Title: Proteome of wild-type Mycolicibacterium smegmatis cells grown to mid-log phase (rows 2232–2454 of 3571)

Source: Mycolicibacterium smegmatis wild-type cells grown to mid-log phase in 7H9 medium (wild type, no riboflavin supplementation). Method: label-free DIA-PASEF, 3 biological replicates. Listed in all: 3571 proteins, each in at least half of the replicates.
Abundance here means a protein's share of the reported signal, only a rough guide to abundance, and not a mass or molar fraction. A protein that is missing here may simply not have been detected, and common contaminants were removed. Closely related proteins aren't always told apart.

{"rank": 2232, "id": "MSMEG_4308", "description": "5'-nucleotidase", "amount (ppm)": 64}
{"rank": 2233, "id": "MSMEG_6019", "description": "ABC-type sugar transport system ATPase component", "amount (ppm)": 64}
{"rank": 2234, "id": "MSMEG_2553", "description": "transcriptional regulator, TetR family protein", "amount (ppm)": 64}
{"rank": 2235, "id": "MSMEG_0260", "description": "DNA-binding protein", "amount (ppm)": 64}
{"rank": 2236, "id": "MSMEG_6003", "description": "coenzyme A transferase, subunit B", "amount (ppm)": 64}
{"rank": 2237, "id": "MSMEG_2490", "description": "decarboxylase", "amount (ppm)": 64}
{"rank": 2238, "id": "MSMEG_2196", "description": "sensory box/response regulator", "amount (ppm)": 64}
{"rank": 2239, "id": "MSMEG_1114", "description": "short chain dehydrogenase", "amount (ppm)": 64}
{"rank": 2240, "id": "MSMEG_2764", "description": "probable conserved alanine rich transmembrane protein", "amount (ppm)": 64}
{"rank": 2241, "id": "MSMEG_4620", "description": "NAD-dependent deacetylase 1", "amount (ppm)": 64}
{"rank": 2242, "id": "MSMEG_0290", "description": "acyltransferase, ws/dgat/mgat subfamily protein", "amount (ppm)": 64}
{"rank": 2243, "id": "MSMEG_2665", "description": "TPR repeat-containing protein", "amount (ppm)": 63}
{"rank": 2244, "id": "MSMEG_1047", "description": "nudix hydrolase", "amount (ppm)": 63}
{"rank": 2245, "id": "MSMEG_1430", "description": "transcriptional regulator, TetR family protein", "amount (ppm)": 63}
{"rank": 2246, "id": "MSMEG_2415", "description": "hemerythrin HHE cation binding region", "amount (ppm)": 63}
{"rank": 2247, "id": "MSMEG_2699", "description": "Erythromycin biosynthesis protein CIII-like C-terminal domain-containing protein", "amount (ppm)": 63}
{"rank": 2248, "id": "MSMEG_5257", "description": "channel protein, hemolysin III family protein", "amount (ppm)": 63}
{"rank": 2249, "id": "MSMEG_6663", "description": "C5-O-methyltransferase", "amount (ppm)": 63}
{"rank": 2250, "id": "MSMEG_5172", "description": "Uncharacterized protein", "amount (ppm)": 63}
{"rank": 2251, "id": "MSMEG_3646", "description": "transcriptional regulator, MerR family protein", "amount (ppm)": 63}
{"rank": 2252, "id": "aroQ", "description": "3-dehydroquinate dehydratase, type II", "amount (ppm)": 63}
{"rank": 2253, "id": "MSMEG_5165", "description": "integral membrane protein", "amount (ppm)": 63}
{"rank": 2254, "id": "MSMEG_2768", "description": "OB-fold nucleic acid binding domain protein", "amount (ppm)": 63}
{"rank": 2255, "id": "MSMEG_3931", "description": "[NiFe] hydrogenase, beta subunit, putative", "amount (ppm)": 63}
{"rank": 2256, "id": "MSMEG_1428", "description": "glucose-methanol-choline oxidoreductase", "amount (ppm)": 63}
{"rank": 2257, "id": "MSMEG_3802", "description": "tetratricopeptide repeat family protein", "amount (ppm)": 63}
{"rank": 2258, "id": "MSMEG_2009", "description": "regulatory protein GntR, HTH:GntR", "amount (ppm)": 62}
{"rank": 2259, "id": "MSMEG_2353", "description": "secreted protein", "amount (ppm)": 62}
{"rank": 2260, "id": "tilS", "description": "tRNA(Ile)-lysidine synthetase", "amount (ppm)": 62}
{"rank": 2261, "id": "MSMEG_4719", "description": "peptidase S9, prolyl oligopeptidase", "amount (ppm)": 62}
{"rank": 2262, "id": "MSMEG_3000", "description": "metallopeptidase, zinc binding", "amount (ppm)": 62}
{"rank": 2263, "id": "MSMEG_0771", "description": "putative oxidoreductase YqjQ", "amount (ppm)": 62}
{"rank": 2264, "id": "MSMEG_2777", "description": "alpha/beta hydrolase fold", "amount (ppm)": 62}
{"rank": 2265, "id": "MSMEG_3872", "description": "precorrin-8X methylmutase", "amount (ppm)": 62}
{"rank": 2266, "id": "MSMEG_0788", "description": "putative conserved membrane protein", "amount (ppm)": 62}
{"rank": 2267, "id": "MSMEG_0749", "description": "carbon monoxide dehydrogenase subunit G (CoxG) family protein", "amount (ppm)": 62}
{"rank": 2268, "id": "MSMEG_0385", "description": "putative glycosyl transferase", "amount (ppm)": 62}
{"rank": 2269, "id": "MSMEG_4990", "description": "DNA-binding response regulator", "amount (ppm)": 62}
{"rank": 2270, "id": "MSMEG_5514", "description": "Lipoprotein LpqN", "amount (ppm)": 62}
{"rank": 2271, "id": "egtE", "description": "Probable hercynylcysteine sulfoxide lyase", "amount (ppm)": 62}
{"rank": 2272, "id": "MSMEG_3285", "description": "3-isopropylmalate dehydrogenase", "amount (ppm)": 62}
{"rank": 2273, "id": "patA", "description": "Phosphatidylinositol mannoside acyltransferase", "amount (ppm)": 62}
{"rank": 2274, "id": "MSMEG_5920", "description": "FMN-dependent monooxygenase", "amount (ppm)": 62}
{"rank": 2275, "id": "menC", "description": "o-succinylbenzoate synthase", "amount (ppm)": 62}
{"rank": 2276, "id": "ftsQ", "description": "Cell division protein FtsQ", "amount (ppm)": 62}
{"rank": 2277, "id": "MSMEG_0129", "description": "cyclase/dehydrase family protein", "amount (ppm)": 62}
{"rank": 2278, "id": "MSMEG_5255", "description": "Transmembrane protein", "amount (ppm)": 62}
{"rank": 2279, "id": "MSMEG_4966", "description": "CalU12 protein", "amount (ppm)": 62}
{"rank": 2280, "id": "MSMEG_6693", "description": "glutamine synthetase III", "amount (ppm)": 62}
{"rank": 2281, "id": "MSMEG_1295", "description": "transthyretin", "amount (ppm)": 61}
{"rank": 2282, "id": "MSMEG_0179", "description": "transcriptional regulator, GntR family protein", "amount (ppm)": 61}
{"rank": 2283, "id": "eat", "description": "ethanolamine permease", "amount (ppm)": 61}
{"rank": 2284, "id": "kshB", "description": "3-ketosteroid-9-alpha-monooxygenase, ferredoxin reductase component", "amount (ppm)": 61}
{"rank": 2285, "id": "MSMEG_2693", "description": "competence-damaged protein", "amount (ppm)": 61}
{"rank": 2286, "id": "MSMEG_6125", "description": "transcriptional regulatory protein", "amount (ppm)": 61}
{"rank": 2287, "id": "MSMEG_0663", "description": "TetR-family protein transcriptional regulator", "amount (ppm)": 61}
{"rank": 2288, "id": "MSMEG_6627", "description": "nitroreductase family protein", "amount (ppm)": 61}
{"rank": 2289, "id": "MSMEG_5420", "description": "Tat-translocated enzyme", "amount (ppm)": 61}
{"rank": 2290, "id": "MSMEG_1742", "description": "oxidoreductase", "amount (ppm)": 61}
{"rank": 2291, "id": "MSMEG_2496", "description": "NAD-binding protein", "amount (ppm)": 61}
{"rank": 2292, "id": "MSMEG_4908", "description": "endo-type 6-aminohexanoate oligomer hydrolase", "amount (ppm)": 61}
{"rank": 2293, "id": "MSMEG_6906", "description": "putative hydrolase", "amount (ppm)": 61}
{"rank": 2294, "id": "MSMEG_0927", "description": "DUF2505 domain-containing protein", "amount (ppm)": 61}
{"rank": 2295, "id": "MSMEG_4082", "description": "Monoxygenase", "amount (ppm)": 61}
{"rank": 2296, "id": "MSMEG_2738", "description": "biotin sulfoxide reductase", "amount (ppm)": 61}
{"rank": 2297, "id": "MSMEG_3400", "description": "glutamyl-tRNA(Gln) amidotransferase subunit A", "amount (ppm)": 61}
{"rank": 2298, "id": "ehuA", "description": "ectoine/hydroxyectoine ABC transporter, ATP-binding protein", "amount (ppm)": 60}
{"rank": 2299, "id": "MSMEG_4913", "description": "LpqM protein", "amount (ppm)": 60}
{"rank": 2300, "id": "MSMEG_0301", "description": "oxidoreductase, FAD-binding", "amount (ppm)": 60}
{"rank": 2301, "id": "MSMEG_1008", "description": "2-isopropylmalate synthase LeuA allosteric (dimerisation) domain-containing protein", "amount (ppm)": 60}
{"rank": 2302, "id": "MSMEG_3394", "description": "cupin domain protein", "amount (ppm)": 60}
{"rank": 2303, "id": "MSMEG_5340", "description": "TetR-family protein transcriptional regulator", "amount (ppm)": 60}
{"rank": 2304, "id": "MSMEG_1638", "description": "Roadblock/LC7 domain protein", "amount (ppm)": 60}
{"rank": 2305, "id": "MSMEG_0625", "description": "AB hydrolase-1 domain-containing protein", "amount (ppm)": 60}
{"rank": 2306, "id": "MSMEG_5021", "description": "alcohol dehydrogenase, zinc-containing", "amount (ppm)": 60}
{"rank": 2307, "id": "acpS", "description": "Holo-[acyl-carrier-protein] synthase", "amount (ppm)": 60}
{"rank": 2308, "id": "MSMEG_6407", "description": "Cof-like hydrolase", "amount (ppm)": 60}
{"rank": 2309, "id": "MSMEG_5565", "description": "THAP4-like heme-binding domain-containing protein", "amount (ppm)": 60}
{"rank": 2310, "id": "MSMEG_3115", "description": "regulatory protein, DeoR", "amount (ppm)": 60}
{"rank": 2311, "id": "MSMEG_1608", "description": "glycosyl transferase", "amount (ppm)": 60}
{"rank": 2312, "id": "ligD", "description": "DNA polymerase LigD, polymerase domain", "amount (ppm)": 60}
{"rank": 2313, "id": "MSMEG_5317", "description": "DUF3060 domain-containing protein", "amount (ppm)": 60}
{"rank": 2314, "id": "MSMEG_4767", "description": "major facilitator superfamily protein permease", "amount (ppm)": 59}
{"rank": 2315, "id": "MSMEG_1773", "description": "Iron-containing redox enzyme family protein", "amount (ppm)": 59}
{"rank": 2316, "id": "MSMEG_6899", "description": "Transmembrane protein", "amount (ppm)": 59}
{"rank": 2317, "id": "MSMEG_3851", "description": "LppI protein", "amount (ppm)": 59}
{"rank": 2318, "id": "MSMEG_2462", "description": "carbon-monoxide dehydrogenase", "amount (ppm)": 59}
{"rank": 2319, "id": "MSMEG_4324", "description": "Regulator of polyketide synthase expression", "amount (ppm)": 59}
{"rank": 2320, "id": "MSMEG_6293", "description": "transcriptional regulatory protein", "amount (ppm)": 59}
{"rank": 2321, "id": "MSMEG_1334", "description": "metallo-beta-lactamase family protein", "amount (ppm)": 59}
{"rank": 2322, "id": "MSMEG_4207", "description": "Universal stress protein MSMEG_4207", "amount (ppm)": 59}
{"rank": 2323, "id": "MSMEG_0087", "description": "glucitol operon repressor", "amount (ppm)": 59}
{"rank": 2324, "id": "MSMEG_2270", "description": "Uncharacterized protein", "amount (ppm)": 59}
{"rank": 2325, "id": "MSMEG_2805", "description": "ISMsm5, transposase", "amount (ppm)": 59}
{"rank": 2326, "id": "rimP", "description": "Ribosome maturation factor RimP", "amount (ppm)": 58}
{"rank": 2327, "id": "MSMEG_0698", "description": "isoniazid inductible protein IniC", "amount (ppm)": 58}
{"rank": 2328, "id": "MSMEG_4354", "description": "dipeptide-binding protein of ABC transport system", "amount (ppm)": 58}
{"rank": 2329, "id": "pstA", "description": "phosphate ABC transporter, permease protein PstA", "amount (ppm)": 58}
{"rank": 2330, "id": "MSMEG_6842", "description": "2,2-dialkylglycine decarboxylase", "amount (ppm)": 58}
{"rank": 2331, "id": "hisE", "description": "Phosphoribosyl-ATP pyrophosphatase", "amount (ppm)": 58}
{"rank": 2332, "id": "MSMEG_6605", "description": "transcriptional regulatory protein", "amount (ppm)": 58}
{"rank": 2333, "id": "MSMEG_2525", "description": "amino acid permease superfamily protein", "amount (ppm)": 58}
{"rank": 2334, "id": "MSMEG_3508", "description": "hydrolase, alpha/beta hydrolase fold family protein", "amount (ppm)": 58}
{"rank": 2335, "id": "MSMEG_0637", "description": "iron-sulfur binding oxidoreductase", "amount (ppm)": 58}
{"rank": 2336, "id": "MSMEG_1391", "description": "transcriptional regulator, LysR family protein", "amount (ppm)": 58}
{"rank": 2337, "id": "MSMEG_2105", "description": "ATP dependent DNA ligase", "amount (ppm)": 58}
{"rank": 2338, "id": "MSMEG_0093", "description": "Putative S-adenosyl-L-methionine-dependent methyltransferase MSMEG_0093", "amount (ppm)": 58}
{"rank": 2339, "id": "MSMEG_4400", "description": "alcohol dehydrogenase, zinc-containing", "amount (ppm)": 58}
{"rank": 2340, "id": "MSMEG_6098", "description": "chalcone/stilbene synthase family protein", "amount (ppm)": 58}
{"rank": 2341, "id": "truA", "description": "tRNA pseudouridine synthase A", "amount (ppm)": 58}
{"rank": 2342, "id": "MSMEG_3936", "description": "universal stress protein family protein", "amount (ppm)": 58}
{"rank": 2343, "id": "MSMEG_2657", "description": "peptidase, M16 family protein", "amount (ppm)": 58}
{"rank": 2344, "id": "MSMEG_1502", "description": "ABC transporter, ATP-binding protein", "amount (ppm)": 57}
{"rank": 2345, "id": "MSMEG_2661", "description": "domain of unknown function (306) family protein", "amount (ppm)": 57}
{"rank": 2346, "id": "MSMEG_2591", "description": "Uncharacterized protein", "amount (ppm)": 57}
{"rank": 2347, "id": "MSMEG_1269", "description": "Ser/Thr protein phosphatase family protein", "amount (ppm)": 57}
{"rank": 2348, "id": "MSMEG_4517", "description": "TetR-type transcriptional regulator of sulfur metabolism", "amount (ppm)": 57}
{"rank": 2349, "id": "MSMEG_2697", "description": "DUF5313 domain-containing protein", "amount (ppm)": 57}
{"rank": 2350, "id": "MSMEG_1369", "description": "LacI-family protein transcriptional regulator", "amount (ppm)": 57}
{"rank": 2351, "id": "MSMEG_1015", "description": "transcriptional regulator, TetR family protein", "amount (ppm)": 57}
{"rank": 2352, "id": "MSMEG_3139", "description": "enoyl-CoA hydratase/isomerase", "amount (ppm)": 57}
{"rank": 2353, "id": "egtD", "description": "Histidine N-alpha-methyltransferase", "amount (ppm)": 57}
{"rank": 2354, "id": "rbsK", "description": "ribokinase", "amount (ppm)": 57}
{"rank": 2355, "id": "MSMEG_6645", "description": "2-methylcitrate dehydratase 2", "amount (ppm)": 57}
{"rank": 2356, "id": "MSMEG_1005", "description": "methyltransferase type 11", "amount (ppm)": 57}
{"rank": 2357, "id": "MSMEG_5445", "description": "conserved hypothetical protein", "amount (ppm)": 57}
{"rank": 2358, "id": "MSMEG_2471", "description": "pyruvate dehydrogenase alpha subunit", "amount (ppm)": 57}
{"rank": 2359, "id": "MSMEG_1383", "description": "endonuclease IV", "amount (ppm)": 57}
{"rank": 2360, "id": "MSMEG_5486", "description": "peptidase S1 and S6, chymotrypsin/Hap", "amount (ppm)": 57}
{"rank": 2361, "id": "bioA", "description": "adenosylmethionine-8-amino-7-oxononanoate transaminase", "amount (ppm)": 57}
{"rank": 2362, "id": "MSMEG_3153", "description": "Uncharacterized protein", "amount (ppm)": 57}
{"rank": 2363, "id": "MSMEG_6416", "description": "phosphoglycerate mutase family protein", "amount (ppm)": 57}
{"rank": 2364, "id": "MSMEG_0848", "description": "NADH ubiquinone oxidoreductase subunit 5", "amount (ppm)": 57}
{"rank": 2365, "id": "MSMEG_4165", "description": "[NAD+] benzaldehyde dehydrogenase", "amount (ppm)": 57}
{"rank": 2366, "id": "MSMEG_3160", "description": "LAO/AO transport system ATPase", "amount (ppm)": 56}
{"rank": 2367, "id": "MSMEG_6829", "description": "transcriptional regulatory protein", "amount (ppm)": 56}
{"rank": 2368, "id": "MSMEG_0798", "description": "Uncharacterized protein", "amount (ppm)": 56}
{"rank": 2369, "id": "MSMEG_2512", "description": "lactate 2-monooxygenase", "amount (ppm)": 56}
{"rank": 2370, "id": "MSMEG_2048", "description": "alcohol dehydrogenase", "amount (ppm)": 56}
{"rank": 2371, "id": "MSMEG_6779", "description": "Mycothiol-dependent maleylpyruvate isomerase metal-binding domain-containing protein", "amount (ppm)": 56}
{"rank": 2372, "id": "MSMEG_6001", "description": "enoyl-CoA hydratase", "amount (ppm)": 56}
{"rank": 2373, "id": "hypC", "description": "hydrogenase assembly chaperone HypC/HupF", "amount (ppm)": 56}
{"rank": 2374, "id": "MSMEG_1518", "description": "Membrane protein NfeD2 N-terminal transmembrane domain-containing protein", "amount (ppm)": 56}
{"rank": 2375, "id": "MSMEG_2954", "description": "LacI-family protein transcriptional regulator", "amount (ppm)": 56}
{"rank": 2376, "id": "MSMEG_5287", "description": "dehydrogenase", "amount (ppm)": 56}
{"rank": 2377, "id": "MSMEG_5778", "description": "alcohol dehydrogenase, zinc-binding", "amount (ppm)": 56}
{"rank": 2378, "id": "MSMEG_1066", "description": "Uncharacterized protein", "amount (ppm)": 56}
{"rank": 2379, "id": "MSMEG_2643", "description": "DUF1802 family protein", "amount (ppm)": 56}
{"rank": 2380, "id": "MSMEG_3239", "description": "two-component system sensor kinase", "amount (ppm)": 56}
{"rank": 2381, "id": "MSMEG_2106", "description": "putative transcriptional regulator", "amount (ppm)": 56}
{"rank": 2382, "id": "MSMEG_2596", "description": "peptidase C26", "amount (ppm)": 56}
{"rank": 2383, "id": "MSMEG_0683", "description": "SnoaL-like domain-containing protein", "amount (ppm)": 55}
{"rank": 2384, "id": "MSMEG_2650", "description": "acyl-CoA dehydrogenase", "amount (ppm)": 55}
{"rank": 2385, "id": "nuoG", "description": "NADH-quinone oxidoreductase, G subunit", "amount (ppm)": 55}
{"rank": 2386, "id": "MSMEG_3603", "description": "oxidoreductase, zinc-binding dehydrogenase family protein", "amount (ppm)": 55}
{"rank": 2387, "id": "MSMEG_0363", "description": "TetR-family protein regulatory protein", "amount (ppm)": 55}
{"rank": 2388, "id": "MSMEG_2087", "description": "transporter, small conductance mechanosensitive ion channel (MscS) family protein", "amount (ppm)": 55}
{"rank": 2389, "id": "MSMEG_0117", "description": "Hydrolase", "amount (ppm)": 55}
{"rank": 2390, "id": "MSMEG_3613", "description": "Zinc finger CGNR domain-containing protein", "amount (ppm)": 55}
{"rank": 2391, "id": "MSMEG_2227", "description": "carnitinyl-CoA dehydratase", "amount (ppm)": 55}
{"rank": 2392, "id": "MSMEG_0215", "description": "YhhW family protein", "amount (ppm)": 55}
{"rank": 2393, "id": "MSMEG_0886", "description": "serine/threonine-protein kinase PknD", "amount (ppm)": 55}
{"rank": 2394, "id": "MSMEG_1668", "description": "pyridoxamine 5'-phosphate oxidase family protein", "amount (ppm)": 55}
{"rank": 2395, "id": "xylA", "description": "xylose isomerase", "amount (ppm)": 55}
{"rank": 2396, "id": "MSMEG_1050", "description": "SAM-dependent methyltransferase", "amount (ppm)": 55}
{"rank": 2397, "id": "recB", "description": "RecBCD enzyme subunit RecB", "amount (ppm)": 55}
{"rank": 2398, "id": "MSMEG_4622", "description": "transcriptional regulator, TetR family protein", "amount (ppm)": 55}
{"rank": 2399, "id": "MSMEG_6588", "description": "fumarylacetoacetate", "amount (ppm)": 54}
{"rank": 2400, "id": "cyp125", "description": "Steroid C26-monooxygenase", "amount (ppm)": 54}
{"rank": 2401, "id": "MSMEG_1722", "description": "Uncharacterized protein", "amount (ppm)": 54}
{"rank": 2402, "id": "MSMEG_6206", "description": "serine/threonine protein kinase PksC", "amount (ppm)": 54}
{"rank": 2403, "id": "MSMEG_4972", "description": "acetyltransferase", "amount (ppm)": 54}
{"rank": 2404, "id": "MSMEG_4389", "description": "monooxygenase, NtaA/SnaA/SoxA family protein", "amount (ppm)": 54}
{"rank": 2405, "id": "pgsA", "description": "Phosphatidylinositol phosphate synthase", "amount (ppm)": 54}
{"rank": 2406, "id": "MSMEG_4162", "description": "Dihydrodipicolinate synthase family protein", "amount (ppm)": 54}
{"rank": 2407, "id": "MSMEG_4243", "description": "serine/threonine-protein kinase PK-1", "amount (ppm)": 54}
{"rank": 2408, "id": "MSMEG_0469", "description": "transcriptional regulatory protein PadR", "amount (ppm)": 54}
{"rank": 2409, "id": "MSMEG_0086", "description": "1-phosphofructokinase", "amount (ppm)": 54}
{"rank": 2410, "id": "kstR2", "description": "HTH-type transcriptional repressor KstR2", "amount (ppm)": 54}
{"rank": 2411, "id": "MSMEG_0271", "description": "BMC circularly permuted domain-containing protein", "amount (ppm)": 54}
{"rank": 2412, "id": "otsB", "description": "trehalose-phosphatase", "amount (ppm)": 54}
{"rank": 2413, "id": "MSMEG_2110", "description": "DUF2993 domain-containing protein", "amount (ppm)": 54}
{"rank": 2414, "id": "mraZ", "description": "Transcriptional regulator MraZ", "amount (ppm)": 54}
{"rank": 2415, "id": "MSMEG_1098", "description": "acyl-CoA synthase", "amount (ppm)": 54}
{"rank": 2416, "id": "MSMEG_6423", "description": "Glycerophosphoryl diester phosphodiesterase family protein", "amount (ppm)": 54}
{"rank": 2417, "id": "MSMEG_0864", "description": "bacterial membrane flanked domain family protein", "amount (ppm)": 54}
{"rank": 2418, "id": "derI1", "description": "D-erythrulose-4-phosphate isomerase 1", "amount (ppm)": 54}
{"rank": 2419, "id": "MSMEG_1811", "description": "Nucleoside triphosphate pyrophosphatase", "amount (ppm)": 54}
{"rank": 2420, "id": "MSMEG_4205", "description": "putative transcriptional regulator", "amount (ppm)": 53}
{"rank": 2421, "id": "MSMEG_4204", "description": "Catalase", "amount (ppm)": 53}
{"rank": 2422, "id": "MSMEG_5719", "description": "oxidoreductase", "amount (ppm)": 53}
{"rank": 2423, "id": "MSMEG_6064", "description": "Lipoprotein", "amount (ppm)": 53}
{"rank": 2424, "id": "MSMEG_5006", "description": "phosphohistidine phosphatase", "amount (ppm)": 53}
{"rank": 2425, "id": "MSMEG_1492", "description": "transcriptional regulator, MarR family protein", "amount (ppm)": 53}
{"rank": 2426, "id": "MSMEG_1901", "description": "DNA-binding HTH domain containing protein, putative", "amount (ppm)": 53}
{"rank": 2427, "id": "MSMEG_5850", "description": "transcriptional regulator, TetR family protein", "amount (ppm)": 53}
{"rank": 2428, "id": "MSMEG_6580", "description": "transcriptional regulator family protein", "amount (ppm)": 53}
{"rank": 2429, "id": "MSMEG_2923", "description": "dehydrogenase/reductase SDR family protein member 1", "amount (ppm)": 53}
{"rank": 2430, "id": "MSMEG_5185", "description": "enoyl-CoA hydratase PaaB", "amount (ppm)": 53}
{"rank": 2431, "id": "corA", "description": "magnesium and cobalt transport protein CorA", "amount (ppm)": 53}
{"rank": 2432, "id": "MSMEG_1185", "description": "transcriptional regulator, AsnC family protein", "amount (ppm)": 53}
{"rank": 2433, "id": "MSMEG_6908", "description": "putative HTH-type transcriptional regulator", "amount (ppm)": 53}
{"rank": 2434, "id": "MSMEG_4582", "description": "VWA containing CoxE-like protein", "amount (ppm)": 53}
{"rank": 2435, "id": "MSMEG_6314", "description": "haloalkane dehalogenase 1", "amount (ppm)": 53}
{"rank": 2436, "id": "MSMEG_6749", "description": "Zinc-ribbon 15 domain-containing protein", "amount (ppm)": 53}
{"rank": 2437, "id": "MSMEG_6236", "description": "two-component system, regulatory protein", "amount (ppm)": 52}
{"rank": 2438, "id": "MSMEG_6604", "description": "transcriptional regulator, TetR family protein", "amount (ppm)": 52}
{"rank": 2439, "id": "aldR", "description": "HTH-type transcriptional regulator AldR", "amount (ppm)": 52}
{"rank": 2440, "id": "MSMEG_5691", "description": "DUF3027 domain-containing protein", "amount (ppm)": 52}
{"rank": 2441, "id": "MSMEG_3988", "description": "transcriptional regulator, AsnC family protein", "amount (ppm)": 52}
{"rank": 2442, "id": "MSMEG_4652", "description": "D-oliose 4-ketoreductase", "amount (ppm)": 52}
{"rank": 2443, "id": "cobD", "description": "cobalamin biosynthesis protein CobD", "amount (ppm)": 52}
{"rank": 2444, "id": "MSMEG_5228", "description": "3-beta hydroxysteroid dehydrogenase/isomerase family protein", "amount (ppm)": 52}
{"rank": 2445, "id": "MSMEG_1299", "description": "oxidoreductase, 2OG-Fe(II) oxygenase family protein", "amount (ppm)": 52}
{"rank": 2446, "id": "MSMEG_0148", "description": "transcriptional regulator, TetR family protein", "amount (ppm)": 52}
{"rank": 2447, "id": "MSMEG_5567", "description": "transcriptional regulator, TetR family protein", "amount (ppm)": 52}
{"rank": 2448, "id": "MSMEG_5475", "description": "acetate operon repressor", "amount (ppm)": 52}
{"rank": 2449, "id": "MSMEG_5258", "description": "steroid delta-isomerase", "amount (ppm)": 52}
{"rank": 2450, "id": "MSMEG_2926", "description": "glycine betaine/carnitine/choline transport ATP-binding protein opuCA", "amount (ppm)": 52}
{"rank": 2451, "id": "MSMEG_1746", "description": "6-hydroxy-D-nicotine oxidase", "amount (ppm)": 52}
{"rank": 2452, "id": "MSMEG_4595", "description": "probable serine/threonine-protein kinase PknH, putative", "amount (ppm)": 52}
{"rank": 2453, "id": "ruvA", "description": "Holliday junction branch migration complex subunit RuvA", "amount (ppm)": 52}
{"rank": 2454, "id": "MSMEG_6473", "description": "tetracenomycin polyketide synthesis O-methyltransferase TcmP", "amount (ppm)": 52}